BCAM0900 (Putative exported protein) in Burkholderia cenocepacia [B4EN18]

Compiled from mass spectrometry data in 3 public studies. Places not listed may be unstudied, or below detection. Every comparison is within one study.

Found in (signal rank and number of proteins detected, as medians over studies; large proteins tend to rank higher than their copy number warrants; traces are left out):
- cultured cells; no. 770 of 2600 (3 studies, 480 to 1100)

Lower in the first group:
- pglL deletion vs wild type — Burkholderia cenocepacia K56-2 cells — 2.2× (n=4)
- BCAM0505 deletion vs wild type — Burkholderia cenocepacia K56-2 cells — 1.8× (n=4)